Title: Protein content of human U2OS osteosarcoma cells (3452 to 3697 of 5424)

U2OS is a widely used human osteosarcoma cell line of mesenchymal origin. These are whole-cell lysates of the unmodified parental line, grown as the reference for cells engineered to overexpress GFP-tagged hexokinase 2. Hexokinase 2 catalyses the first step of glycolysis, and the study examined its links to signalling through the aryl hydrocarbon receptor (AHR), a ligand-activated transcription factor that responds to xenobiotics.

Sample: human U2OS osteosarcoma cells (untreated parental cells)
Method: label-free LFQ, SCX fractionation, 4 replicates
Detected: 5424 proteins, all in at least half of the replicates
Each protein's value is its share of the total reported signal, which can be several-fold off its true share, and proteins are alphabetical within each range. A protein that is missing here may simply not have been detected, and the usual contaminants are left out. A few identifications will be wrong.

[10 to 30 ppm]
ABCC4 (ATP-binding cassette sub-family C member 4) [O15439]; ABRACL (Costars family protein ABRACL) [Q9P1F3]; ACYP1 (Acylphosphatase-1) [P07311]; AGTRAP (Type-1 angiotensin II receptor-associated protein) [Q6RW13]; ANKMY2 (Ankyrin repeat and MYND domain-containing protein 2) [Q8IV38]; ANKRD52 (Serine/threonine-protein phosphatase 6 regulatory ankyrin repeat subunit C) [Q8NB46]; ANKRD54 (Ankyrin repeat domain-containing protein 54) [Q6NXT1]; AP2A2 (AP-2 complex subunit alpha-2) [O94973]; ARAP1 (Arf-GAP with Rho-GAP domain, ANK repeat and PH domain-containing protein 1) [Q96P48]; ARFGEF2 (Brefeldin A-inhibited guanine nucleotide-exchange protein 2) [Q9Y6D5]; ARHGAP35 (Rho GTPase-activating protein 35) [Q9NRY4]; ARID1B (AT-rich interactive domain-containing protein 1B) [Q8NFD5]; ARK2N (Protein ARK2N) [Q96B23]; ARMC8 (Armadillo repeat-containing protein 8) [Q8IUR7]; ATG16L1 (Autophagy-related protein 16-1) [Q676U5].
ATG9A (Autophagy-related protein 9A) [Q7Z3C6]; ATP13A1 (Endoplasmic reticulum transmembrane helix translocase) [Q9HD20]; AURKB (Aurora kinase B) [Q96GD4]; BAG5 (BAG family molecular chaperone regulator 5) [Q9UL15]; BCL7C (B-cell CLL/lymphoma 7 protein family member C) [Q8WUZ0]; BIN3 (Bridging integrator 3) [Q9NQY0]; C19orf53 (Leydig cell tumor 10 kDa protein homolog) [Q9UNZ5]; C2CD5 (C2 domain-containing protein 5) [Q86YS7]; CARMIL2 (Capping protein, Arp2/3 and myosin-I linker protein 2) [Q6F5E8]; CASC3 (Protein CASC3) [O15234]; CBL (E3 ubiquitin-protein ligase CBL) [P22681]; CCDC90B (Coiled-coil domain-containing protein 90B, mitochondrial) [Q9GZT6]; CDC20 (Cell division cycle protein 20 homolog) [Q12834]; CDCA8 (Borealin) [Q53HL2]; CDK12 (Cyclin-dependent kinase 12) [Q9NYV4].
CDK7 (Cyclin-dependent kinase 7) [P50613]; CEMIP2 (Cell surface hyaluronidase CEMIP2) [Q9UHN6]; CENPH (Centromere protein H) [Q9H3R5]; CENPV (Centromere protein V) [Q7Z7K6]; CEP97 (Centrosomal protein of 97 kDa) [Q8IW35]; CHAC2 (Glutathione-specific gamma-glutamylcyclotransferase 2) [Q8WUX2]; CHCHD5 (Coiled-coil-helix-coiled-coil-helix domain-containing protein 5) [Q9BSY4]; CHD1 (Chromodomain-helicase-DNA-binding protein 1) [O14646]; CHD8 (Chromodomain-helicase-DNA-binding protein 8) [Q9HCK8]; CHEK1 (Serine/threonine-protein kinase Chk1) [O14757]; CHML (Rab proteins geranylgeranyltransferase component A 2) [P26374]; CNN1 (Calponin-1) [P51911]; CNPY4 (Protein canopy homolog 4) [Q8N129]; COG5 (Conserved oligomeric Golgi complex subunit 5) [Q9UP83]; COL4A2 (Collagen alpha-2(IV) chain) [P08572].
COL6A2 (Collagen alpha-2(VI) chain) [P12110]; COQ9 (Ubiquinone biosynthesis protein COQ9, mitochondrial) [O75208]; CPD (Carboxypeptidase D) [O75976]; CRLF3 (Cytokine receptor-like factor 3) [Q8IUI8]; CUEDC2 (CUE domain-containing protein 2) [Q9H467]; CUSTOS (Protein CUSTOS) [Q96C57]; CUX1 (Homeobox protein cut-like 1) [P39880]; DAXX (Death domain-associated protein 6) [Q9UER7]; DBR1 (Lariat debranching enzyme) [Q9UK59]; DDB2 (DNA damage-binding protein 2) [Q92466]; DDI2 (Protein DDI1 homolog 2) [Q5TDH0]; DHX34 (Probable ATP-dependent RNA helicase DHX34) [Q14147]; DHX40 (Probable ATP-dependent RNA helicase DHX40) [Q8IX18]; DNMBP (Dynamin-binding protein) [Q6XZF7]; DSCC1 (Sister chromatid cohesion protein DCC1) [Q9BVC3].
DUS3L (tRNA-dihydrouridine(47) synthase [NAD(P)(+)]-like) [Q96G46]; EHBP1 (EH domain-binding protein 1) [Q8NDI1]; ELOA (Elongin-A) [Q14241]; EMC8 (ER membrane protein complex subunit 8) [O43402]; EPN1 (Epsin-1) [Q9Y6I3]; EPS8L2 (Epidermal growth factor receptor kinase substrate 8-like protein 2) [Q9H6S3]; ERGIC1 (Endoplasmic reticulum-Golgi intermediate compartment protein 1) [Q969X5]; ERGIC2 (Endoplasmic reticulum-Golgi intermediate compartment protein 2) [Q96RQ1]; ERI1 (3'-5' exoribonuclease 1) [Q8IV48]; ESPL1 (Separin) [Q14674]; ETNK1 (Ethanolamine kinase 1) [Q9HBU6]; EVA1A (Protein eva-1 homolog A) [Q9H8M9]; EXOC6B (Exocyst complex component 6B) [Q9Y2D4]; FAHD1 (Oxaloacetate tautomerase FAHD1, mitochondrial) [Q6P587]; FAM3C (Protein FAM3C) [Q92520].
FERMT1 (Fermitin family homolog 1) [Q9BQL6]; FN1 (Fibronectin) [P02751]; FNDC3B (Fibronectin type III domain-containing protein 3B) [Q53EP0]; FNTB (Protein farnesyltransferase subunit beta) [P49356]; GAK (Cyclin-G-associated kinase) [O14976]; GAMT (Guanidinoacetate N-methyltransferase) [Q14353]; GATD1 (Glutamine amidotransferase-like class 1 domain-containing protein 1) [Q8NB37]; GGA3 (ADP-ribosylation factor-binding protein GGA3) [Q9NZ52]; GNB4 (Guanine nucleotide-binding protein subunit beta-4) [Q9HAV0]; GNG10/DNAJC25 (Guanine nucleotide-binding protein G(I)/G(S)/G(O) subunit gamma-10) [P50151]; GNL3L (Guanine nucleotide-binding protein-like 3-like protein) [Q9NVN8]; GNPAT (Dihydroxyacetone phosphate acyltransferase) [O15228]; GON7 (EKC/KEOPS complex subunit GON7) [Q9BXV9]; GPX4 (Phospholipid hydroperoxide glutathione peroxidase GPX4) [P36969]; GTF2A2 (Transcription initiation factor IIA subunit 2) [P52657].
GTF2H1 (General transcription factor IIH subunit 1) [P32780]; HAGH (Hydroxyacylglutathione hydrolase, mitochondrial) [Q16775]; HAX1 (HCLS1-associated protein X-1) [O00165]; HECTD1 (E3 ubiquitin-protein ligase HECTD1) [Q9ULT8]; HIP1 (Huntingtin-interacting protein 1) [O00291]; HSPA12A (Heat shock 70 kDa protein 12A) [O43301]; HSPA13 (Heat shock 70 kDa protein 13) [P48723]; HSPB8 (Heat shock protein beta-8) [Q9UJY1]; IKBKG (NF-kappa-B essential modulator) [Q9Y6K9]; IMUP (Immortalization up-regulated protein) [Q9GZP8]; INCENP (Inner centromere protein) [Q9NQS7]; INPP5K (Inositol polyphosphate 5-phosphatase K) [Q9BT40]; INTS12 (Integrator complex subunit 12) [Q96CB8]; INTS4 (Integrator complex subunit 4) [Q96HW7]; INTS7 (Integrator complex subunit 7) [Q9NVH2].
ISY1 (Pre-mRNA-splicing factor ISY1 homolog) [Q9ULR0]; ITGB5 (Integrin beta-5) [P18084]; JAM3 (Junctional adhesion molecule C) [Q9BX67]; KCT2 (Keratinocyte-associated transmembrane protein 2) [Q8NC54]; KLC4 (Kinesin light chain 4) [Q9NSK0]; KNL1 (Outer kinetochore KNL1 complex subunit KNL1) [Q8NG31]; LACTB2 (Endoribonuclease LACTB2) [Q53H82]; LAMTOR2 (Ragulator complex protein LAMTOR2) [Q9Y2Q5]; LLGL1 (Lethal(2) giant larvae protein homolog 1) [Q15334]; LMAN2L (VIP36-like protein) [Q9H0V9]; LMCD1 (LIM and cysteine-rich domains protein 1) [Q9NZU5]; LMF2 (Lipase maturation factor 2) [Q9BU23]; LSR (Lipolysis-stimulated lipoprotein receptor) [Q86X29]; MAN2B1 (Lysosomal alpha-mannosidase) [O00754]; MAP3K7 (Mitogen-activated protein kinase kinase kinase 7) [O43318].
MCAT (Malonyl-CoA-acyl carrier protein transacylase, mitochondrial) [Q8IVS2]; MED16 (Mediator of RNA polymerase II transcription subunit 16) [Q9Y2X0]; METTL1 (tRNA (guanine-N(7)-)-methyltransferase) [Q9UBP6]; MGA (MAX gene-associated protein) [Q8IWI9]; MIDEAS (Mitotic deacetylase-associated SANT domain protein) [Q6PJG2]; MLF2 (Myeloid leukemia factor 2) [Q15773]; MORF4L2 (Mortality factor 4-like protein 2) [Q15014]; MPP7 (MAGUK p55 subfamily member 7) [Q5T2T1]; MRM1 (rRNA methyltransferase 1, mitochondrial) [Q6IN84]; MRPL3 (Large ribosomal subunit protein uL3m) [P09001]; MRPL30 (Large ribosomal subunit protein uL30m) [Q8TCC3]; MRPL57 (Large ribosomal subunit protein mL63) [Q9BQC6]; MSTO1 (Protein misato homolog 1) [Q9BUK6]; MTA1 (Metastasis-associated protein MTA1) [Q13330]; MTR (Methionine synthase) [Q99707].
MTX1 (Metaxin-1) [Q13505]; MVK (Mevalonate kinase) [Q03426]; MYEF2 (Myelin expression factor 2) [Q9P2K5]; MYO18B (Unconventional myosin-XVIIIb) [Q8IUG5]; NAGA (Alpha-N-acetylgalactosaminidase) [P17050]; NDUFA3 (NADH dehydrogenase [ubiquinone] 1 alpha subcomplex subunit 3) [O95167]; NEDD4L (E3 ubiquitin-protein ligase NEDD4-like) [Q96PU5]; NFKB1 (Nuclear factor NF-kappa-B p105 subunit) [P19838]; NHSL3 (NHS-like protein 3) [Q9P206]; NIPSNAP2 (Protein NipSnap homolog 2) [O75323]; NME3 (Nucleoside diphosphate kinase 3) [Q13232]; NOTCH2 (Neurogenic locus notch homolog protein 2) [Q04721]; NPTN (Neuroplastin) [Q9Y639]; NSD2 (Histone-lysine N-methyltransferase NSD2) [O96028]; NSMCE1 (Non-structural maintenance of chromosomes element 1 homolog) [Q8WV22].
NSMCE3 (Non-structural maintenance of chromosomes element 3 homolog) [Q96MG7]; NT5C (5'(3')-deoxyribonucleotidase, cytosolic type) [Q8TCD5]; NT5C3A (Cytosolic 5'-nucleotidase 3A) [Q9H0P0]; NUDT15 (Nucleotide triphosphate diphosphatase NUDT15) [Q9NV35]; NUDT9 (ADP-ribose pyrophosphatase, mitochondrial) [Q9BW91]; OS9 (Protein OS-9) [Q13438]; OTUD7B (OTU domain-containing protein 7B) [Q6GQQ9]; PDE12 (2',5'-phosphodiesterase 12) [Q6L8Q7]; PDIA5 (Protein disulfide-isomerase A5) [Q14554]; PFKFB2 (6-phosphofructo-2-kinase/fructose-2,6-bisphosphatase 2) [O60825]; PHKB (Phosphorylase b kinase regulatory subunit beta) [Q93100]; PIAS4 (E3 SUMO-protein ligase PIAS4) [Q8N2W9]; PIK3R4 (Phosphoinositide 3-kinase regulatory subunit 4) [Q99570]; PLXNA1 (Plexin-A1) [Q9UIW2]; PML (Protein PML) [P29590].
PMM1 (Phosphomannomutase 1) [Q92871]; PNPLA6 (Patatin-like phospholipase domain-containing protein 6) [Q8IY17]; POLA2 (DNA polymerase alpha subunit B) [Q14181]; POLR1B (DNA-directed RNA polymerase I subunit RPA2) [Q9H9Y6]; PPP3CB (Serine/threonine-protein phosphatase 2B catalytic subunit beta isoform) [P16298]; PTAR1 (Protein prenyltransferase alpha subunit repeat-containing protein 1) [Q7Z6K3]; PVR (Poliovirus receptor) [P15151]; PYGO2 (Pygopus homolog 2) [Q9BRQ0]; RASAL2 (Ras GTPase-activating protein nGAP) [Q9UJF2]; RAVER2 (Ribonucleoprotein PTB-binding 2) [Q9HCJ3]; RBM5 (RNA-binding protein 5) [P52756]; RBMS2 (RNA-binding motif, single-stranded-interacting protein 2) [Q15434]; RCC1L (RCC1-like G exchanging factor-like protein) [Q96I51]; RHPN2 (Rhophilin-2) [Q8IUC4]; RICTOR (Rapamycin-insensitive companion of mTOR) [Q6R327].
RIGI (Antiviral innate immune response receptor RIG-I) [O95786]; RINT1 (RAD50-interacting protein 1) [Q6NUQ1]; RIOK2 (Serine/threonine-protein kinase RIO2) [Q9BVS4]; RPTOR (Regulatory-associated protein of mTOR) [Q8N122]; RPUSD2 (Pseudouridylate synthase RPUSD2) [Q8IZ73]; RRP7A (Ribosomal RNA-processing protein 7 homolog A) [Q9Y3A4]; RSRC2 (Arginine/serine-rich coiled-coil protein 2) [Q7L4I2]; SCAF4 (SR-related and CTD-associated factor 4) [O95104]; SCAF8 (SR-related and CTD-associated factor 8) [Q9UPN6]; SCCPDH (Saccharopine dehydrogenase-like oxidoreductase) [Q8NBX0]; SDC1 (Syndecan-1) [P18827]; SEMA7A (Semaphorin-7A) [O75326]; SEPTIN5 (Septin-5) [Q99719]; SH3BP4 (SH3 domain-binding protein 4) [Q9P0V3]; SHOC2 (Leucine-rich repeat protein SHOC-2) [Q9UQ13].
SLC30A1 (Proton-coupled zinc antiporter SLC30A1) [Q9Y6M5]; SLC4A7 (Sodium bicarbonate cotransporter 3) [Q9Y6M7]; SMARCA2 (SWI/SNF-related matrix-associated actin-dependent regulator of chromatin subfamily A member 2) [P51531]; SMARCD1 (SWI/SNF-related matrix-associated actin-dependent regulator of chromatin subfamily D member 1) [Q96GM5]; SMC6 (Structural maintenance of chromosomes protein 6) [Q96SB8]; SMG6 (Telomerase-binding protein EST1A) [Q86US8]; SNF8 (Vacuolar-sorting protein SNF8) [Q96H20]; SNIP1 (Smad nuclear-interacting protein 1) [Q8TAD8]; SNX27 (Sorting nexin-27) [Q96L92]; SORBS1 (Sorbin and SH3 domain-containing protein 1) [Q9BX66]; SPEN (Msx2-interacting protein) [Q96T58]; SPTBN2 (Spectrin beta chain, non-erythrocytic 2) [O15020]; SSNA1 (Microtubule nucleation factor SSNA1) [O43805]; STX10 (Syntaxin-10) [O60499]; STX4 (Syntaxin-4) [Q12846].
STX5 (Syntaxin-5) [Q13190]; SVIL (Supervillin) [O95425]; TACO1 (Translational activator of cytochrome c oxidase 1) [Q9BSH4]; TBC1D24 (TBC1 domain family member 24) [Q9ULP9]; TBC1D5 (TBC1 domain family member 5) [Q92609]; TBC1D9B (TBC1 domain family member 9B) [Q66K14]; TCAF1 (TRPM8 channel-associated factor 1) [Q9Y4C2]; TEX264 (Testis-expressed protein 264) [Q9Y6I9]; TGIF2LX/TGIF2LY (Homeobox protein TGIF2LX) [Q8IUE1]; THOC5 (THO complex subunit 5) [Q13769]; THYN1 (Thymocyte nuclear protein 1) [Q9P016]; TMEM106B (Transmembrane protein 106B) [Q9NUM4]; TMEM126B (Complex I assembly factor TMEM126B, mitochondrial) [Q8IUX1]; TMEM65 (Transmembrane protein 65) [Q6PI78]; TP53BP2 (Apoptosis-stimulating of p53 protein 2) [Q13625].
TRIM47 (E3 ubiquitin-protein ligase TRIM47) [Q96LD4]; TSEN34 (tRNA-splicing endonuclease subunit Sen34) [Q9BSV6]; TXNRD2 (Thioredoxin reductase 2, mitochondrial) [Q9NNW7]; UBE2L6 (Ubiquitin/ISG15-conjugating enzyme E2 L6) [O14933]; UFC1 (Ubiquitin-fold modifier-conjugating enzyme 1) [Q9Y3C8]; UQCC2 (Ubiquinol-cytochrome c reductase complex assembly factor 2) [Q9BRT2]; USP3 (Ubiquitin carboxyl-terminal hydrolase 3) [Q9Y6I4]; VPS26B (Vacuolar protein sorting-associated protein 26B) [Q4G0F5]; VPS37A (Vacuolar protein sorting-associated protein 37A) [Q8NEZ2]; VPS37B (Vacuolar protein sorting-associated protein 37B) [Q9H9H4]; VWA8 (von Willebrand factor A domain-containing protein 8) [A3KMH1]; WDR6 (tRNA (34-2'-O)-methyltransferase regulator WDR6) [Q9NNW5]; WRAP53 (Telomerase Cajal body protein 1) [Q9BUR4]; YTHDC1 (YTH domain-containing protein 1) [Q96MU7]; ZC3H13 (Zinc finger CCCH domain-containing protein 13) [Q5T200].
ZC3H7B (Zinc finger CCCH domain-containing protein 7B) [Q9UGR2]; ZFHX3 (Zinc finger homeobox protein 3) [Q15911]; ZNF148 (Zinc finger protein 148) [Q9UQR1]; ZNF281 (Zinc finger protein 281) [Q9Y2X9]; ZNF346 (Zinc finger protein 346) [Q9UL40]; ZNF384 (Zinc finger protein 384) [Q8TF68].